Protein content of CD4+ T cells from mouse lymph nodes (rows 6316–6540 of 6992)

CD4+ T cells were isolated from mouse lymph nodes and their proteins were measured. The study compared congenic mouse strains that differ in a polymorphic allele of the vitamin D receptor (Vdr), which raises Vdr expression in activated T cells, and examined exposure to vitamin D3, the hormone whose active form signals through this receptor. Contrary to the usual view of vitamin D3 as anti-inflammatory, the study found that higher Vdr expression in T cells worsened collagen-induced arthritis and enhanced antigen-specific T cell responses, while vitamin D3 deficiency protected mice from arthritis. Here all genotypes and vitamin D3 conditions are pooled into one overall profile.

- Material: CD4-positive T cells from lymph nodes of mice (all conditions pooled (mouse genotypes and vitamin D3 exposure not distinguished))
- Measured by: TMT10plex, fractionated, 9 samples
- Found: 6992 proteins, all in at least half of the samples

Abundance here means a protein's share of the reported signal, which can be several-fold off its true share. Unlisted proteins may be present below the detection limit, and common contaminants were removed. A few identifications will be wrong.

Gene,Name,Abundance (ppm)
Prdm15,PR domain zinc finger protein 15,6.5
Ptpmt1,Phosphatidylglycerophosphatase and protein-tyrosine phosphatase 1,6.5
Gpr68,G-protein coupled receptor 68,6.5
Ovca2,Esterase OVCA2,6.5
Xpr1,Solute carrier family 53 member 1,6.5
Pim1,Serine/threonine-protein kinase pim-1,6.5
Acot11,Acyl-coenzyme A thioesterase 11,6.5
Hace1,E3 ubiquitin-protein ligase HACE1,6.5
Hs1bp3,HCLS1-binding protein 3,6.5
Mterf2,"Transcription termination factor 2, mitochondrial",6.5
St3gal1,"CMP-N-acetylneuraminate-beta-galactosamide-alpha-2,3-sialyltransferase 1",6.5
Cmc1,COX assembly mitochondrial protein homolog,6.5
Mef2a/Mef2c,Myocyte-specific enhancer factor 2A,6.5
Kif7,Kinesin-like protein KIF7,6.5
Rab27b,Ras-related protein Rab-27B,6.5
Zc3h3,Zinc finger CCCH domain-containing protein 3,6.5
Gstm5,Glutathione S-transferase Mu 5,6.4
Cdc42bpb,Serine/threonine-protein kinase MRCK beta,6.4
D17h6s53e,Uncharacterized protein C6orf47 homolog,6.4
Znf263,Zinc finger protein 263,6.4
Slc14a1,Urea transporter 1,6.4
Fam210b,"Protein FAM210B, mitochondrial",6.4
Snx15,Sorting nexin-15,6.4
Q9CQ90,Uncharacterized protein C9orf85 homolog,6.4
Egr1,Early growth response protein 1,6.4
Dock5,Dedicator of cytokinesis protein 5,6.4
Mroh1,Maestro heat-like repeat-containing protein family member 1,6.4
Wasl,Actin nucleation-promoting factor WASL,6.3
Ell2,RNA polymerase II elongation factor ELL2,6.3
Serpine1,Plasminogen activator inhibitor 1,6.3
Fam222b,Protein FAM222B,6.3
Rad51d,DNA repair protein RAD51 homolog 4,6.3
Sh3bp5l,SH3 domain-binding protein 5-like,6.3
Zzz3,ZZ-type zinc finger-containing protein 3,6.3
Itpkc,Inositol-trisphosphate 3-kinase C,6.3
Lrrc20,Leucine-rich repeat-containing protein 20,6.3
Mbnl2,Muscleblind-like protein 2,6.3
Secisbp2l,Selenocysteine insertion sequence-binding protein 2-like,6.3
Trappc2,Trafficking protein particle complex subunit 2,6.3
Maff,Transcription factor MafF,6.3
Rnf19a,E3 ubiquitin-protein ligase RNF19A,6.3
Ptger2,Prostaglandin E2 receptor EP2 subtype,6.3
Polr1f,DNA-directed RNA polymerase I subunit RPA43,6.3
Tmem259,Membralin,6.3
Myo1d,Unconventional myosin-Id,6.3
Nek8,Serine/threonine-protein kinase Nek8,6.3
Tmem94,Transmembrane protein 94,6.3
Yod1,Ubiquitin thioesterase OTU1,6.2
Pfkfb4,"6-phosphofructo-2-kinase/fructose-2,6-bisphosphatase 4",6.2
Agap3,"Arf-GAP with GTPase, ANK repeat and PH domain-containing protein 3",6.2
Senp8,Sentrin-specific protease 8,6.2
Mknk1,MAP kinase-interacting serine/threonine-protein kinase 1,6.2
Tubgcp5,Gamma-tubulin complex component 5,6.2
Chac2,Putative glutathione-specific gamma-glutamylcyclotransferase 2,6.2
Slc38a2,Sodium-coupled neutral amino acid symporter 2,6.2
Ptar1,Protein prenyltransferase alpha subunit repeat containing 1,6.2
Bnip3,BCL2/adenovirus E1B 19 kDa protein-interacting protein 3,6.2
Usp32,Ubiquitin carboxyl-terminal hydrolase 32,6.2
Ogfod3,2-oxoglutarate and iron-dependent oxygenase domain-containing protein 3,6.2
Ttc13,Tetratricopeptide repeat domain 13,6.1
Card6,"Caspase recruitment domain family, member 6",6.1
Pip4p1,"Type 1 phosphatidylinositol 4,5-bisphosphate 4-phosphatase",6.1
Rpusd3,Mitochondrial mRNA pseudouridine synthase Rpusd3,6.1
Kyat1,Kynurenine--oxoglutarate transaminase 1,6.1
Meak7,MTOR-associated protein MEAK7,6.1
Klhl9,Kelch-like protein 9,6.1
Smox,Spermine oxidase,6.1
Foxm1,Forkhead box protein M1,6.1
Zbtb40,Zinc finger and BTB domain containing 40,6.1
Snx25,Sorting nexin-25,6.1
Abhd17a,Alpha/beta hydrolase domain-containing protein 17A,6.1
Tesl1,Testin,6.1
Aste1,Single-strand DNA endonuclease ASTE1,6.1
Zfp874a,Regulator of sex-limitation candidate 15,6.1
Sirt4,"NAD-dependent protein lipoamidase sirtuin-4, mitochondrial",6.1
Timm10b,Mitochondrial import inner membrane translocase subunit Tim10 B,6
Hpse,Heparanase,6
Szt2,KICSTOR complex protein SZT2,6
Kdm7a,Lysine-specific demethylase 7A,6
Slc35e1,Solute carrier family 35 member E1,6
Ampd3,AMP deaminase 3,6
Msl2,E3 ubiquitin-protein ligase MSL2,6
Lpcat4,Lysophospholipid acyltransferase LPCAT4,6
Rab3ip,Rab-3A-interacting protein,5.9
Btbd1,BTB/POZ domain-containing protein 1,5.9
Pex16,Peroxisomal membrane protein PEX16,5.9
Cep170b,Centrosomal protein of 170 kDa protein B,5.9
Zdhhc21,Palmitoyltransferase ZDHHC21,5.9
Usp30,Ubiquitin carboxyl-terminal hydrolase 30,5.9
Afg1l,AFG1-like ATPase,5.9
Cenpx,Centromere protein X,5.9
Gpbp1l1,Vasculin-like protein 1,5.8
Prkag2,5'-AMP-activated protein kinase subunit gamma-2,5.8
Angptl2,Angiopoietin-related protein 2,5.8
B3gat3,Galactosylgalactosylxylosylprotein 3-beta-glucuronosyltransferase 3,5.8
Sdf2,Stromal cell-derived factor 2,5.8
Nfix,Nuclear factor 1 X-type,5.8
Ubxn2b,UBX domain-containing protein 2B,5.8
Znf276,Zinc finger protein 276,5.8
Ngrn,Neugrin,5.8
Zc3h10,Zinc finger CCCH domain-containing protein 10,5.8
Cop1,E3 ubiquitin-protein ligase COP1,5.8
Gba2,Non-lysosomal glucosylceramidase,5.8
Nck2,Cytoplasmic protein NCK2,5.8
Fbxl18,F-box and leucine-rich repeat protein 18,5.7
Cpeb4,Cytoplasmic polyadenylation element-binding protein 4,5.7
Nr2c1,Nuclear receptor subfamily 2 group C member 1,5.7
Ankrd39,Ankyrin repeat domain-containing protein 39,5.7
Dusp3,Dual specificity protein phosphatase 3,5.7
Clk2,Dual specificity protein kinase CLK2,5.7
Pold4,DNA polymerase delta subunit 4,5.7
Mlf2,Myeloid leukemia factor 2,5.7
Zbtb17,Zinc finger and BTB domain-containing protein 17,5.6
Piezo1,Piezo-type mechanosensitive ion channel component 1,5.6
Ino80d,INO80 complex subunit D,5.6
St3gal4,"CMP-N-acetylneuraminate-beta-galactosamide-alpha-2,3-sialyltransferase 4",5.6
Cd40,Tumor necrosis factor receptor superfamily member 5,5.6
Capn5,Calpain-5,5.6
Mttp,Microsomal triglyceride transfer protein large subunit,5.6
Chd9,Chromodomain-helicase-DNA-binding protein 9,5.5
Serinc5,Serine incorporator 5,5.5
Qsox1,Sulfhydryl oxidase 1,5.5
Vps26c,Vacuolar protein sorting-associated protein 26C,5.5
Cd80,T-lymphocyte activation antigen CD80,5.5
Slc29a3,Equilibrative nucleoside transporter 3,5.5
Rnf146,E3 ubiquitin-protein ligase RNF146,5.5
Arel1,Apoptosis-resistant E3 ubiquitin protein ligase 1,5.5
Mutyh,Adenine DNA glycosylase,5.5
B3glct,"Beta-1,3-glucosyltransferase",5.5
Zgrf1,5'-3' DNA helicase ZGRF1,5.5
Trit1,tRNA dimethylallyltransferase,5.5
Tubb1,Tubulin beta-1 chain,5.5
Nucb2,Nucleobindin-2,5.4
Pld4,5'-3' exonuclease PLD4,5.4
Sclt1,Sodium channel and clathrin linker 1,5.4
Plxnb2,Plexin-B2,5.4
Agpat1,1-acyl-sn-glycerol-3-phosphate acyltransferase alpha,5.4
Lyn,Tyrosine-protein kinase Lyn,5.4
Zfp36,mRNA decay activator protein ZFP36,5.4
Fam20b,Glycosaminoglycan xylosylkinase,5.4
Tmem18,Transmembrane protein 18,5.4
Birc3,Baculoviral IAP repeat-containing protein 3,5.4
Lfng,"Beta-1,3-N-acetylglucosaminyltransferase lunatic fringe",5.4
Ppfibp1,Liprin-beta-1,5.4
Fam120b,Constitutive coactivator of peroxisome proliferator-activated receptor gamma,5.4
Dtx2,Probable E3 ubiquitin-protein ligase DTX2,5.4
Mblac2,Acyl-coenzyme A thioesterase MBLAC2,5.3
Ndst1,Bifunctional heparan sulfate N-deacetylase/N-sulfotransferase 1,5.3
Zeb1,Zinc finger E-box-binding homeobox 1,5.3
Ighv11-2,Immunoglobulin heavy variable V11-2,5.3
Snx4,Sorting nexin-4,5.3
Tmt1a,Methyltransferase like 7A1,5.3
Depdc1b,DEP domain-containing protein 1B,5.3
Pcgf6,Polycomb group RING finger protein 6,5.3
Glipr1,Glioma pathogenesis-related protein 1,5.3
Rdh14,Retinol dehydrogenase 14,5.3
Cox10,"Protoheme IX farnesyltransferase, mitochondrial",5.3
St14,Suppressor of tumorigenicity 14 protein homolog,5.3
Gstt3,Glutathione S-transferase theta-3,5.3
Nf1,Neurofibromin,5.3
Alkbh1,Nucleic acid dioxygenase ALKBH1,5.3
Ifngr1,Interferon gamma receptor 1,5.3
Sipa1l3,Signal-induced proliferation-associated 1-like protein 3,5.2
Cep68,Centrosomal protein of 68 kDa,5.2
Aqp1,Aquaporin-1,5.2
Krt19,"Keratin, type I cytoskeletal 19",5.2
Rcbtb1,RCC1 and BTB domain-containing protein 1,5.2
Clcn5,H(+)/Cl(-) exchange transporter 5,5.2
Cnep1r1,Nuclear envelope phosphatase-regulatory subunit 1,5.2
Rhoc,Rho-related GTP-binding protein RhoC,5.2
Lats1/Lats2,Serine/threonine-protein kinase LATS1,5.2
Rab2b,Ras-related protein Rab-2B,5.2
Arl2bp,ADP-ribosylation factor-like protein 2-binding protein,5.1
Deaf1,Deformed epidermal autoregulatory factor 1 homolog,5.1
Fbxo46,F-box only protein 46,5.1
Zfp1006,Zinc finger protein 1006,5.1
Cdadc1,Cytidine and dCMP deaminase domain-containing protein 1,5.1
Tmem71,Transmembrane protein 71,5.1
Apba3,Amyloid-beta A4 precursor protein-binding family A member 3,5.1
Alox5,Polyunsaturated fatty acid 5-lipoxygenase,5.1
Zfp1,Zinc finger protein 1,5.1
Nabp2,SOSS complex subunit B1,5.1
Phaf1,Phagosome assembly factor 1,5.1
Camlg,Guided entry of tail-anchored proteins factor CAMLG,5.1
Ccp110,Centriolar coiled-coil protein of 110 kDa,5.1
Ptcd1,"Pentatricopeptide repeat-containing protein 1, mitochondrial",5
Cdk5rap1,Mitochondrial tRNA methylthiotransferase CDK5RAP1,5
Myl6b,Myosin light chain 6B,5
Fam221a,Protein FAM221A,5
Phyh,"Phytanoyl-CoA dioxygenase, peroxisomal",5
Uvssa,UV-stimulated scaffold protein A,5
Zkscan3,Zinc finger protein with KRAB and SCAN domains 3,5
Ogdhl,"2-oxoglutarate dehydrogenase-like, mitochondrial",5
Ift80,Intraflagellar transport protein 80 homolog,4.9
Mitd1,MIT domain-containing protein 1,4.9
Card19,Caspase recruitment domain-containing protein 19,4.9
Itga2,Integrin alpha-2,4.9
Oma1,"Metalloendopeptidase OMA1, mitochondrial",4.9
Tmem126b,"Complex I assembly factor TMEM126B, mitochondrial",4.9
Nhej1,Non-homologous end-joining factor 1,4.9
Wdfy2,WD repeat and FYVE domain-containing protein 2,4.9
Epx,Eosinophil peroxidase,4.9
Trub2,"Pseudouridylate synthase TRUB2, mitochondrial",4.9
Yipf6,Protein YIPF6,4.9
Med9,Mediator of RNA polymerase II transcription subunit 9,4.9
Zscan26,Zinc finger and SCAN domain-containing protein 26,4.9
Slx4ip,Protein SLX4IP,4.9
Zbtb9,Zinc finger and BTB domain-containing protein 9,4.8
Abhd17b,Alpha/beta hydrolase domain-containing protein 17B,4.8
Slx4,Structure-specific endonuclease subunit SLX4,4.8
Mzt2,Mitotic-spindle organizing protein 2,4.8
Sdhaf2,"Succinate dehydrogenase assembly factor 2, mitochondrial",4.8
Wdr47,WD repeat-containing protein 47,4.8
Gstp3,Glutathione S-transferase,4.8
Galnt3,Polypeptide N-acetylgalactosaminyltransferase 3,4.8
Specc1l,Cytospin-A,4.8
Orai1,Calcium release-activated calcium channel protein 1,4.7
Hps3,BLOC-2 complex member HPS3,4.7
Mterf1a/Mterf1b,"Transcription termination factor 1a, mitochondrial",4.7
Slc30a5,Proton-coupled zinc antiporter SLC30A5,4.7
Ttc7b,Tetratricopeptide repeat protein 7B,4.7
Sgsh,Heparan N-sulfatase,4.7
Serpinc1,Antithrombin-III,4.7
Rsrp1,Arginine/serine-rich protein 1,4.7
Pnkd,Probable thioesterase PNKD,4.7